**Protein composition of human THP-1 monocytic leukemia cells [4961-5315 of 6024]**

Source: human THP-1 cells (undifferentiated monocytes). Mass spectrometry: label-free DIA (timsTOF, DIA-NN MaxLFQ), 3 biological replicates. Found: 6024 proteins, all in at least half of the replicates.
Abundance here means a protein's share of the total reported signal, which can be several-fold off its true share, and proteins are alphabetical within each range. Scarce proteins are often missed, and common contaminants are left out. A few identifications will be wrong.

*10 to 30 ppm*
gene,accession,description
ADD3,Q9UEY8,Gamma-adducin
ALKBH3,Q96Q83,Alpha-ketoglutarate-dependent dioxygenase alkB homolog 3
AP4B1,Q9Y6B7,AP-4 complex subunit beta-1
AP4E1,Q9UPM8,AP-4 complex subunit epsilon-1
APOBEC3C,Q9NRW3,DNA dC->dU-editing enzyme APOBEC-3C
APOBEC3G,Q9HC16,DNA dC->dU-editing enzyme APOBEC-3G
ARFRP1,Q13795,ADP-ribosylation factor-related protein 1
ARHGAP11A,Q6P4F7,Rho GTPase-activating protein 11A
ARL2BP,Q9Y2Y0,ADP-ribosylation factor-like protein 2-binding protein
ATP11B,Q9Y2G3,Phospholipid-transporting ATPase IF
ATP8B4,Q8TF62,Probable phospholipid-transporting ATPase IM
ATP9B,O43861,Probable phospholipid-transporting ATPase IIB
BOLA1,Q9Y3E2,BolA-like protein 1
BORCS6,Q96GS4,BLOC-1-related complex subunit 6
CACTIN,Q8WUQ7,Splicing factor Cactin
CARD6,Q9BX69,Caspase recruitment domain-containing protein 6
CCDC88A,Q3V6T2,Girdin
CENPU,Q71F23,Centromere protein U
CEP76,Q8TAP6,Centrosomal protein of 76 kDa
CKS2,P33552,Cyclin-dependent kinases regulatory subunit 2
CLCN3,P51790,H(+)/Cl(-) exchange transporter 3
CNOT6L,Q96LI5,CCR4-NOT transcription complex subunit 6-like
COA4,Q9NYJ1,"Cytochrome c oxidase assembly factor 4 homolog, mitochondrial"
CYP2S1,Q96SQ9,Cytochrome P450 2S1
DNAJB14,Q8TBM8,DnaJ homolog subfamily B member 14
DPH1,Q9BZG8,2-(3-amino-3-carboxypropyl)histidine synthase subunit 1
DPH6,Q7L8W6,Diphthine--ammonia ligase
EMILIN2,Q9BXX0,EMILIN-2
ERCC1,P07992,DNA excision repair protein ERCC-1
FAM118B,Q9BPY3,Protein FAM118B
FBXL19,Q6PCT2,F-box/LRR-repeat protein 19
FLOT1,O75955,Flotillin-1
FOXP4,Q8IVH2,Forkhead box protein P4
FYCO1,Q9BQS8,FYVE and coiled-coil domain-containing protein 1
GPCPD1,Q9NPB8,Glycerophosphocholine phosphodiesterase GPCPD1
GPR107,Q5VW38,Protein GPR107
GSTCD,Q8NEC7,Glutathione S-transferase C-terminal domain-containing protein
GUK1,Q16774,Guanylate kinase
HDAC4,P56524,Histone deacetylase 4
HDAC5,Q9UQL6,Histone deacetylase 5
HMMR,O75330,Hyaluronan mediated motility receptor
IDUA,P35475,Alpha-L-iduronidase
IFRD1,O00458,Interferon-related developmental regulator 1
INTS6,Q9UL03,Integrator complex subunit 6
ITPRID2,P28290,Protein ITPRID2
KHDC4,Q7Z7F0,KH homology domain-containing protein 4
LAMTOR5,O43504,Ragulator complex protein LAMTOR5
LONP2,Q86WA8,"Lon protease homolog 2, peroxisomal"
LPCAT4,Q643R3,Lysophospholipid acyltransferase LPCAT4
LPXN,O60711,Leupaxin
MACROH2A2,Q9P0M6,Core histone macro-H2A.2
MAN1A2,O60476,"Mannosyl-oligosaccharide 1,2-alpha-mannosidase IB"
MAN2B2,Q9Y2E5,Epididymis-specific alpha-mannosidase
MARCHF5,Q9NX47,E3 ubiquitin-protein ligase MARCHF5
MARK3,P27448,MAP/microtubule affinity-regulating kinase 3
MBD4,O95243,Methyl-CpG-binding domain protein 4
MID1IP1,Q9NPA3,Mid1-interacting protein 1
MMAA,Q8IVH4,"Methylmalonic aciduria type A protein, mitochondrial"
MMS22L,Q6ZRQ5,Protein MMS22-like
MOB2,Q70IA6,MOB kinase activator 2
MRTFB,Q9ULH7,Myocardin-related transcription factor B
MTMR12,Q9C0I1,Myotubularin-related protein 12
MTSS2,Q765P7,Protein MTSS 2
MZT2A,Q6P582,Mitotic-spindle organizing protein 2A
NAF1,Q96HR8,H/ACA ribonucleoprotein complex non-core subunit NAF1
NDE1,Q9NXR1,Nuclear distribution protein nudE homolog 1
NDUFB6,O95139,NADH dehydrogenase [ubiquinone] 1 beta subcomplex subunit 6
NF2,P35240,Merlin
NT5E,P21589,5'-nucleotidase
OSBPL5,Q9H0X9,Oxysterol-binding protein-related protein 5
OXSM,Q9NWU1,"3-oxoacyl-[acyl-carrier-protein] synthase, mitochondrial"
PANK2,Q9BZ23,"Pantothenate kinase 2, mitochondrial"
PARP14,Q460N5,Protein mono-ADP-ribosyltransferase PARP14
PLAU,P00749,Urokinase-type plasminogen activator
PMS2,P54278,Mismatch repair endonuclease PMS2
PON2,Q15165,Serum paraoxonase/arylesterase 2
PPFIBP1,Q86W92,Liprin-beta-1
PPIP5K1,Q6PFW1,Inositol hexakisphosphate and diphosphoinositol-pentakisphosphate kinase 1
PTPMT1,Q8WUK0,Phosphatidylglycerophosphatase and protein-tyrosine phosphatase 1
RABGEF1,Q9UJ41,Rab5 GDP/GTP exchange factor
RASSF4,Q9H2L5,Ras association domain-containing protein 4
RBM47,A0AV96,RNA-binding protein 47
RENBP,P51606,N-acylglucosamine 2-epimerase
RGPD3,A6NKT7,RanBP2-like and GRIP domain-containing protein 3
RGS14,O43566,Regulator of G-protein signaling 14
RIPK1,Q13546,Receptor-interacting serine/threonine-protein kinase 1
ROGDI,Q9GZN7,Protein rogdi homolog
RPP40,O75818,Ribonuclease P protein subunit p40
SASH3,O75995,SAM and SH3 domain-containing protein 3
SEC22A,Q96IW7,Vesicle-trafficking protein SEC22a
SELPLG,Q14242,P-selectin glycoprotein ligand 1
SFT2D3,Q587I9,Vesicle transport protein SFT2C
SGPP1,Q9BX95,Sphingosine-1-phosphate phosphatase 1
SGTB,Q96EQ0,Small glutamine-rich tetratricopeptide repeat-containing protein beta
SIKE1,Q9BRV8,Suppressor of IKBKE 1
SLC30A5,Q8TAD4,Proton-coupled zinc antiporter SLC30A5
SLC39A11,Q8N1S5,Zinc transporter ZIP11
SMC6,Q96SB8,Structural maintenance of chromosomes protein 6
SP110,Q9HB58,Sp110 nuclear body protein
SRBD1,Q8N5C6,S1 RNA-binding domain-containing protein 1
SSH3,Q8TE77,Protein phosphatase Slingshot homolog 3
ST14,Q9Y5Y6,Suppressor of tumorigenicity 14 protein
STK11IP,Q8N1F8,Serine/threonine-protein kinase 11-interacting protein
SUPT7L,O94864,STAGA complex 65 subunit gamma
SYNPO2,Q9UMS6,Synaptopodin-2
SZRD1,Q7Z422,SUZ RNA-binding domain-containing
TAMM41,Q96BW9,"Phosphatidate cytidylyltransferase, mitochondrial"
THBD,P07204,Thrombomodulin
TIMELESS,Q9UNS1,Protein timeless homolog
TMEM209,Q96SK2,Transmembrane protein 209
TMLHE,Q9NVH6,"Trimethyllysine dioxygenase, mitochondrial"
TNIP1,Q15025,TNFAIP3-interacting protein 1
TREX1,Q9NSU2,Three-prime repair exonuclease 1
TRIM72,Q6ZMU5,Tripartite motif-containing protein 72
VMA12,Q8N511,Vacuolar ATPase assembly protein VMA12
VPS37C,A5D8V6,Vacuolar protein sorting-associated protein 37C
WDR37,Q9Y2I8,WD repeat-containing protein 37
WDR47,O94967,WD repeat-containing protein 47
WDR83,Q9BRX9,WD repeat domain-containing protein 83
WIZ,O95785,Protein Wiz
WWP2,O00308,NEDD4-like E3 ubiquitin-protein ligase WWP2
XPA,P23025,DNA repair protein complementing XP-A cells
ZC3H12D,A2A288,Probable ribonuclease ZC3H12D
ZFC3H1,O60293,Zinc finger C3H1 domain-containing protein
ZFTRAF1,P0DTL6,Zinc finger TRAF-type-containing protein 1
ZFYVE16,Q7Z3T8,Zinc finger FYVE domain-containing protein 16
ZNF106,Q9H2Y7,Zinc finger protein 106
ZNF830,Q96NB3,Zinc finger protein 830

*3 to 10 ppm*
gene,accession,name
ABI2,Q9NYB9,Abl interactor 2
ABL2,P42684,Tyrosine-protein kinase ABL2
ACTR5,Q9H9F9,Actin-related protein 5
ACYP1,P07311,Acylphosphatase-1
ADCY7,P51828,Adenylate cyclase type 7
AIFM2,Q9BRQ8,Ferroptosis suppressor protein 1
AKT1,P31749,RAC-alpha serine/threonine-protein kinase
ALKBH4,Q9NXW9,Alpha-ketoglutarate-dependent dioxygenase alkB homolog 4
AMFR,Q9UKV5,E3 ubiquitin-protein ligase AMFR
ANAPC10,Q9UM13,Anaphase-promoting complex subunit 10
ANKRD27,Q96NW4,Ankyrin repeat domain-containing protein 27
AP4M1,O00189,AP-4 complex subunit mu-1
ARL6IP6,Q8N6S5,ADP-ribosylation factor-like protein 6-interacting protein 6
ARMC10,Q8N2F6,Armadillo repeat-containing protein 10
ATE1,O95260,Arginyl-tRNA--protein transferase 1
ATP2C1,P98194,Calcium-transporting ATPase type 2C member 1
AURKB,Q96GD4,Aurora kinase B
BANP,Q8N9N5,Protein BANP
BCOR,Q6W2J9,BCL-6 corepressor
BDH2,Q9BUT1,Dehydrogenase/reductase SDR family member 6
BHLHE22,Q8NFJ8,Class E basic helix-loop-helix protein 22
BIRC2,Q13490,Baculoviral IAP repeat-containing protein 2
BLTP2,Q14667,Bridge-like lipid transfer protein family member 2
BNIP2,Q12982,BCL2/adenovirus E1B 19 kDa protein-interacting protein 2
C1orf122,Q6ZSJ8,Uncharacterized protein C1orf122
C1orf52,Q8N6N3,UPF0690 protein C1orf52
CABIN1,Q9Y6J0,Calcineurin-binding protein cabin-1
CBR3,O75828,Carbonyl reductase [NADPH] 3
CCM2,Q9BSQ5,Cerebral cavernous malformations 2 protein
CCNY,Q8ND76,Cyclin-Y
CD300A,Q9UGN4,CMRF35-like molecule 8
CDCA5,Q96FF9,Sororin
CDIN1,Q9Y2V0,CDAN1-interacting nuclease 1
CDKN1B,P46527,Cyclin-dependent kinase inhibitor 1B
CDS2,O95674,Phosphatidate cytidylyltransferase 2
CENPS,Q8N2Z9,Centromere protein S
CEP192,Q8TEP8,Centrosomal protein of 192 kDa
CLEC3B,P05452,Tetranectin
CLYBL,Q8N0X4,"Citramalyl-CoA lyase, mitochondrial"
CMC4,P56277,Cx9C motif-containing protein 4
COL18A1,P39060,Collagen alpha-1(XVIII) chain
COQ3,Q9NZJ6,"Ubiquinone biosynthesis O-methyltransferase, mitochondrial"
CRELD1,Q96HD1,Protein disulfide isomerase CRELD1
CRIP1,P50238,Cysteine-rich protein 1
CYBA,P13498,Cytochrome b-245 light chain
DAB2,P98082,Disabled homolog 2
DCAF5,Q96JK2,DDB1- and CUL4-associated factor 5
DEGS1,O15121,Sphingolipid delta(4)-desaturase DES1
DGAT1,O75907,Diacylglycerol O-acyltransferase 1
DGCR8,Q8WYQ5,Microprocessor complex subunit DGCR8
DHX40,Q8IX18,Probable ATP-dependent RNA helicase DHX40
DIAPH3,Q9NSV4,Protein diaphanous homolog 3
DIS3L,Q8TF46,DIS3-like exonuclease 1
DLGAP5,Q15398,Disks large-associated protein 5
DTWD1,Q8N5C7,tRNA-uridine aminocarboxypropyltransferase 1
ECSIT,Q9BQ95,"Evolutionarily conserved signaling intermediate in Toll pathway, mitochondrial"
EEPD1,Q7L9B9,Endonuclease/exonuclease/phosphatase family domain-containing protein 1
EIF4E2,O60573,Eukaryotic translation initiation factor 4E type 2
EIF4EBP2,Q13542,Eukaryotic translation initiation factor 4E-binding protein 2
EIF4ENIF1,Q9NRA8,Eukaryotic translation initiation factor 4E transporter
ENGASE,Q8NFI3,Cytosolic endo-beta-N-acetylglucosaminidase
ENOSF1,Q7L5Y1,Mitochondrial enolase superfamily member 1
ERO1B,Q86YB8,ERO1-like protein beta
ESCO2,Q56NI9,N-acetyltransferase ESCO2
FAM120C,Q9NX05,Constitutive coactivator of PPAR-gamma-like protein 2
FASTKD1,Q53R41,"FAST kinase domain-containing protein 1, mitochondrial"
FASTKD3,Q14CZ7,"FAST kinase domain-containing protein 3, mitochondrial"
FBLN1,P23142,Fibulin-1
FBXO3,Q9UK99,F-box only protein 3
FBXO6,Q9NRD1,F-box only protein 6
FCER2,P06734,Low affinity immunoglobulin epsilon Fc receptor
FCGR1BP,Q92637,Putative high affinity immunoglobulin gamma Fc receptor IB
FN3K,Q9H479,Fructosamine-3-kinase
FPGT,O14772,Fucose-1-phosphate guanylyltransferase
FRMD8,Q9BZ67,FERM domain-containing protein 8
GAS6,Q14393,Growth arrest-specific protein 6
GCC1,Q96CN9,GRIP and coiled-coil domain-containing protein 1
GCHFR,P30047,GTP cyclohydrolase 1 feedback regulatory protein
GDE1,Q9NZC3,Glycerophosphodiester phosphodiesterase 1
GGCX,P38435,Vitamin K-dependent gamma-carboxylase
GIPC1,O14908,PDZ domain-containing protein GIPC1
GNG7,O60262,Guanine nucleotide-binding protein G(I)/G(S)/G(O) subunit gamma-7
GSKIP,Q9P0R6,GSK3B-interacting protein
GSTZ1,O43708,Maleylacetoacetate isomerase
HECTD3,Q5T447,E3 ubiquitin-protein ligase HECTD3
HELB,Q8NG08,DNA helicase B
HERC1,Q15751,Probable E3 ubiquitin-protein ligase HERC1
HRC,P23327,Sarcoplasmic reticulum histidine-rich calcium-binding protein
IL1RN,P18510,Interleukin-1 receptor antagonist protein
ING1,Q9UK53,Inhibitor of growth protein 1
IRAK3,Q9Y616,Interleukin-1 receptor-associated kinase 3
IRF9,Q00978,Interferon regulatory factor 9
ITFG1,Q8TB96,T-cell immunomodulatory protein
ITGA7,Q13683,Integrin alpha-7
ITGAX,P20702,Integrin alpha-X
ITSN1,Q15811,Intersectin-1
KATNB1,Q9BVA0,Katanin p80 WD40 repeat-containing subunit B1
KDM3A,Q9Y4C1,Lysine-specific demethylase 3A
KIF13B,Q9NQT8,Kinesin-like protein KIF13B
KLHDC4,Q8TBB5,Kelch domain-containing protein 4
KLHL36,Q8N4N3,Kelch-like protein 36
LIN9,Q5TKA1,Protein lin-9 homolog
LMO7,Q8WWI1,LIM domain only protein 7
LRBA,P50851,Lipopolysaccharide-responsive and beige-like anchor protein
MAN1B1,Q9UKM7,"Endoplasmic reticulum mannosyl-oligosaccharide 1,2-alpha-mannosidase"
MAP2K3,P46734,Dual specificity mitogen-activated protein kinase kinase 3
MAP2K5,Q13163,Dual specificity mitogen-activated protein kinase kinase 5
MAP4K5,Q9Y4K4,Mitogen-activated protein kinase kinase kinase kinase 5
MCRS1,Q96EZ8,Microspherule protein 1
MED8,Q96G25,Mediator of RNA polymerase II transcription subunit 8
Mgu,P10746,Uroporphyrinogen-III synthase
MINDY2,Q8NBR6,Ubiquitin carboxyl-terminal hydrolase MINDY-2
MSL1,Q68DK7,Male-specific lethal 1 homolog
MTRES1,Q9P0P8,Mitochondrial transcription rescue factor 1
MX2,P20592,Interferon-induced GTP-binding protein Mx2
MYOF,Q9NZM1,Myoferlin
N4BP1,O75113,NEDD4-binding protein 1
N4BP2,Q86UW6,NEDD4-binding protein 2
NAA40,Q86UY6,N-alpha-acetyltransferase 40
NCKIPSD,Q9NZQ3,NCK-interacting protein with SH3 domain
NCOR2,Q9Y618,Nuclear receptor corepressor 2
NEK3,P51956,Serine/threonine-protein kinase Nek3
NHEJ1,Q9H9Q4,Non-homologous end-joining factor 1
NOA1,Q8NC60,Nitric oxide-associated protein 1
NOTCH2,Q04721,Neurogenic locus notch homolog protein 2
NPL,Q9BXD5,N-acetylneuraminate lyase
NSD3,Q9BZ95,Histone-lysine N-methyltransferase NSD3
NSMCE4A,Q9NXX6,Non-structural maintenance of chromosomes element 4 homolog A
NTHL1,P78549,Endonuclease III-like protein 1
NTMT1,Q9BV86,N-terminal Xaa-Pro-Lys N-methyltransferase 1
NUS1,Q96E22,Dehydrodolichyl diphosphate synthase complex subunit NUS1
OSGEPL1,Q9H4B0,"tRNA N6-adenosine threonylcarbamoyltransferase, mitochondrial"
OVCA2,Q8WZ82,Esterase OVCA2
OXR1,Q8N573,Oxidation resistance protein 1
PAN2,Q504Q3,PAN2-PAN3 deadenylation complex catalytic subunit PAN2
PARL,Q9H300,"Presenilin-associated rhomboid-like protein, mitochondrial"
PARP12,Q9H0J9,Protein mono-ADP-ribosyltransferase PARP12
PARP9,Q8IXQ6,Protein mono-ADP-ribosyltransferase PARP9
PDE4DIP,Q5VU43,Myomegalin
PECR,Q9BY49,Peroxisomal trans-2-enoyl-CoA reductase
PFKM,P08237,"ATP-dependent 6-phosphofructokinase, muscle type"
PHF2,O75151,Lysine-specific demethylase PHF2
PIAS4,Q8N2W9,E3 SUMO-protein ligase PIAS4
PIK3CB,P42338,"Phosphatidylinositol 4,5-bisphosphate 3-kinase catalytic subunit beta isoform"
PIP5K1A,Q99755,Phosphatidylinositol 4-phosphate 5-kinase type-1 alpha
PLD1,Q13393,Phospholipase D1
PLXNA1,Q9UIW2,Plexin-A1
PLXND1,Q9Y4D7,Plexin-D1
POLG,P54098,DNA polymerase subunit gamma-1
POLR1H,Q9P1U0,DNA-directed RNA polymerase I subunit RPA12
POLR3K,Q9Y2Y1,DNA-directed RNA polymerase III subunit RPC10
PPM1E,Q8WY54,Protein phosphatase 1E
PPP2CB,P62714,Serine/threonine-protein phosphatase 2A catalytic subunit beta isoform
PRKACB,P22694,cAMP-dependent protein kinase catalytic subunit beta
PROS1,P07225,Vitamin K-dependent protein S
PRPF18,Q99633,Pre-mRNA-splicing factor 18
PUS7L,Q9H0K6,Pseudouridylate synthase PUS7L
RAB24,Q969Q5,Ras-related protein Rab-24
RAB2B,Q8WUD1,Ras-related protein Rab-2B
RABEPK,Q7Z6M1,Rab9 effector protein with kelch motifs
RAPGEF6,Q8TEU7,Rap guanine nucleotide exchange factor 6
RASAL3,Q86YV0,RAS protein activator like-3
RBKS,Q9H477,Ribokinase
RETREG2,Q8NC44,Reticulophagy regulator 2
RFTN1,Q14699,Raftlin
RGS10,O43665,Regulator of G-protein signaling 10
RICTOR,Q6R327,Rapamycin-insensitive companion of mTOR
RNASE3,P12724,Eosinophil cationic protein
RPAP2,Q8IXW5,Putative RNA polymerase II subunit B1 CTD phosphatase RPAP2
RPP21,Q9H633,Ribonuclease P protein subunit p21
RSPRY1,Q96DX4,RING finger and SPRY domain-containing protein 1
SCFD2,Q8WU76,Sec1 family domain-containing protein 2
SESN1,Q9Y6P5,Sestrin-1
SFMBT2,Q5VUG0,Scm-like with four MBT domains protein 2
SINHCAF,Q9NP50,SIN3-HDAC complex-associated factor
SKA2,Q8WVK7,Spindle and kinetochore-associated protein 2
SLC25A44,Q96H78,Solute carrier family 25 member 44
SLC2A3,P11169,"Solute carrier family 2, facilitated glucose transporter member 3"
SLC30A9,Q6PML9,"Proton-coupled zinc antiporter SLC30A9, mitochondrial"
SLC7A6OS,Q96CW6,Probable RNA polymerase II nuclear localization protein SLC7A6OS
SLU7,O95391,Pre-mRNA-splicing factor SLU7
SMG5,Q9UPR3,Nonsense-mediated mRNA decay factor SMG5
SNX30,Q5VWJ9,Sorting nexin-30
SNX8,Q9Y5X2,Sorting nexin-8
SOWAHD,A6NJG2,Ankyrin repeat domain-containing protein SOWAHD
SP2,Q02086,Transcription factor Sp2
STK38L,Q9Y2H1,Serine/threonine-protein kinase 38-like
STXBP5,Q5T5C0,Syntaxin-binding protein 5
SUN1,O94901,SUN domain-containing protein 1
SURF2,Q15527,Surfeit locus protein 2
TARS3,A2RTX5,"Threonine--tRNA ligase 2, cytoplasmic"
TBCEL,Q5QJ74,Tubulin-specific chaperone cofactor E-like protein
TDRKH,Q9Y2W6,Tudor and KH domain-containing protein
TEFM,Q96QE5,"Transcription elongation factor, mitochondrial"
TES,Q9UGI8,Testin
TK2,O00142,"Thymidine kinase 2, mitochondrial"
TMEM131,Q92545,Transmembrane protein 131
TMEM147,Q9BVK8,BOS complex subunit TMEM147
TMEM181,Q9P2C4,Transmembrane protein 181
TMT1A,Q9H8H3,Thiol S-methyltransferase TMT1A
TMTC3,Q6ZXV5,Protein O-mannosyl-transferase TMTC3
TRAF6,Q9Y4K3,TNF receptor-associated factor 6
TRAPPC2/TRAPPC2B,P0DI81,Trafficking protein particle complex subunit 2
TRAPPC9,Q96Q05,Trafficking protein particle complex subunit 9
TRIM11,Q96F44,E3 ubiquitin-protein ligase TRIM11
TRIM14,Q14142,Tripartite motif-containing protein 14
TRIM38,O00635,E3 ubiquitin-protein ligase TRIM38
TRPV2,Q9Y5S1,Transient receptor potential cation channel subfamily V member 2
TSC22D1,Q15714,TSC22 domain family protein 1
TSEN34,Q9BSV6,tRNA-splicing endonuclease subunit Sen34
TTC27,Q6P3X3,Tetratricopeptide repeat protein 27
UBE2L6,O14933,Ubiquitin/ISG15-conjugating enzyme E2 L6
UNC119,Q13432,Protein unc-119 homolog A
UNC5C,O95185,Netrin receptor UNC5C
UNK,Q9C0B0,RING finger protein unkempt homolog
USP46,P62068,Ubiquitin carboxyl-terminal hydrolase 46
VPS13A,Q96RL7,Intermembrane lipid transfer protein VPS13A
WDR81,Q562E7,WD repeat-containing protein 81
YPEL5,P62699,Protein yippee-like 5
ZBTB7A,O95365,Zinc finger and BTB domain-containing protein 7A
ZNF148,Q9UQR1,Zinc finger protein 148
ZNF330,Q9Y3S2,Zinc finger protein 330
ZNF346,Q9UL40,Zinc finger protein 346
ZNF428,Q96B54,Zinc finger protein 428
ZNF512B,Q96KM6,Zinc finger protein 512B
ZNF574,Q6ZN55,Zinc finger protein 574
ZNF629,Q9UEG4,Zinc finger protein 629